== U3 small nucleolar RNA-associated protein 6 (UTP6) in Saccharomyces cerevisiae ==

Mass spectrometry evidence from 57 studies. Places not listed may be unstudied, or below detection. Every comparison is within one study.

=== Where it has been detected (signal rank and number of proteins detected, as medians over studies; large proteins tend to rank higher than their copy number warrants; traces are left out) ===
• cultured cells: no. 1400 of 3700 (47 studies, middle half 1100 to 1900)

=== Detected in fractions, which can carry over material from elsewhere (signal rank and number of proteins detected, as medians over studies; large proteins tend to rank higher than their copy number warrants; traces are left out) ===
• cultured cells, chromatin: no. 170 of 4300 (2 studies, 150 to 180)
• cultured cells, crude membranes: no. 400 of 3500 (1 study)
• cultured cells, nucleus: no. 530 of 3400 (1 study)
• cultured cells, ribosomes: no. 400 of 1900 (1 study)
• cultured cells, 24,000 g pellet: no. 540 of 3400 (1 study)
• cultured cells, 78,000 g pellet: no. 500 of 2800 (1 study)
• cultured cells, 12,000 g pellet: no. 790 of 3600 (1 study)
• cultured cells, insoluble fraction: no. 800 of 2800 (1 study)
• cultured cells, mitochondria: no. 880 of 3000 (1 study)

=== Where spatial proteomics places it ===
• nucleus: yeast cells

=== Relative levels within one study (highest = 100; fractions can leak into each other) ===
• fractions of cultured cells: crude membranes 100, ER membranes, Rtn1 immunoisolation 91, whole 54, carbonate-washed membranes 40
• fractions of cultured cells: 24,000 g pellet 100, 78,000 g pellet 89, 12,000 g pellet 72, 6,000 g pellet 50, down to cytosol 13

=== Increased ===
• 0.45 mM H2O2 (15 min) vs untreated, monosome fraction — sucrose gradient fractions of formaldehyde-crosslinked cytoplasmic extracts from Saccharomyces cerevisiae BY4741 cells — 3.1x (n=4)
• 10 mM 3-AT (15 min) vs untreated, monosome fraction — sucrose gradient fractions of formaldehyde-crosslinked cytoplasmic extracts from Saccharomyces cerevisiae BY4741 cells — 3.4x (n=4)
• 30 min recovery vs YPE growth, wild type — Saccharomyces cerevisiae cells — 1.5x (n=3)
• 2 h recovery vs YPE growth, wild type — Saccharomyces cerevisiae cells — 2x (n=3)

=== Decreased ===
• tunicamycin (4 h) vs untreated — wild-type Saccharomyces cerevisiae cells grown in SCD medium — 2.1x (n=4)
• tunicamycin (4 h) vs untreated, in rpn4 deletion cells — wild-type Saccharomyces cerevisiae cells grown in SCD medium — 1.6x (n=4)
• nitrogen limitation (C/N 50) vs carbon limitation — Saccharomyces cerevisiae chemostat cultures at dilution rate 0.2 per hour — 1.4x (n=2)
• heat stress 37 °C for 30 min vs 25 °C, both with bortezomib — Saccharomyces cerevisiae cells in culture, treated with bortezomib — 1.9x (n=3)
• Zeocin vs untreated, in wild-type cells — chromatin fraction of alpha-factor G1-arrested Saccharomyces cerevisiae cells — 2.3x (n=3)
• 42 °C for 60 min vs 25 °C, Hsf1-depleted Msn2/4-deleted cells — Saccharomyces cerevisiae cells — 2.2x (n=3)
• 42 °C for 30 min vs 25 °C, Hsf1-depleted Msn2/4-deleted cells — Saccharomyces cerevisiae anchor-away strain cells — 2.1x (n=3)
• Hsf1 depletion with Msn2/Msn4 deletion vs control strain, at 42 °C for 30 min — Saccharomyces cerevisiae anchor-away strain cells — 1.6x (n=3)
• desiccated and rehydrated soluble fraction vs total lysate — clarified lysate of Saccharomyces cerevisiae BY4742 cells from log-phase culture — 1.8x (n=3)
• 8 mM DTT (2 h) vs untreated — whole-cell homogenate of Saccharomyces cerevisiae (strain SSY122) cells grown in SCD medium — 1.5x (n=3)
• 2 ug/ml tunicamycin (3 h) vs untreated — whole-cell homogenate of Saccharomyces cerevisiae (strain SSY122) cells grown in SCD medium — 1.8x (n=3)

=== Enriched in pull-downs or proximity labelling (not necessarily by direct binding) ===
• eGFP-Atg8 pull-down (wild-type Ede1) vs untagged control — anti-GFP pull-downs from rapamycin-treated Saccharomyces cerevisiae cells — 12x (n=4)
• eGFP-Atg8 pull-down (Ede1 AIM mutant) vs untagged control — anti-GFP pull-downs from rapamycin-treated Saccharomyces cerevisiae cells — 19x (n=4)
• Dhh1-TAP pull-down vs total extract — TAP-tag purifications from Saccharomyces cerevisiae cells vs total protein extract of Saccharomyces cerevisiae cells — 3.2x (n=3)
• GFP-Mrp17 pull-down vs GFP alone — anti-GFP pull-downs from Saccharomyces cerevisiae cells expressing GFP, induced with galactose for 5 h — 2.5x (n=4)
• Pwp2-GFP pull-down vs GFP alone, both with empty vector — GFP-Trap pull-downs from baker's yeast cells — quantified only in Pwp2 ev (n=4)
• Pwp2-GFP pull-down vs GFP alone, both with b2-DHFR clogger induced — GFP-Trap pull-downs from baker's yeast cells — quantified only in Pwp2 clogger (n=4)
• Utp18-GFP pull-down vs GFP alone, both with empty vector — GFP-Trap pull-downs from baker's yeast cells — quantified only in Utp18 ev (n=4)
• Utp18-GFP pull-down vs GFP alone, both with b2-DHFR clogger induced — GFP-Trap pull-downs from baker's yeast cells — quantified only in Utp18 clogger (n=4)

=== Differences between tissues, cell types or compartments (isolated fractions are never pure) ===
• pellet vs supernatant fraction, unstressed — high-speed sedimentation fractions of cross-linked lysate of Saccharomyces cerevisiae cells expressing Myc-tagged Tpk3 — 34x higher (n=3)
• Elo3-isolated ER membranes vs whole cell lysate — Saccharomyces cerevisiae cells expressing Elo3 bait grown in SCD complete medium — 1.5x lower (n=3)
• Rtn1-isolated ER membranes vs whole cell lysate — Saccharomyces cerevisiae cells expressing Rtn1 bait grown in SCD complete medium — 1.6x lower (n=3)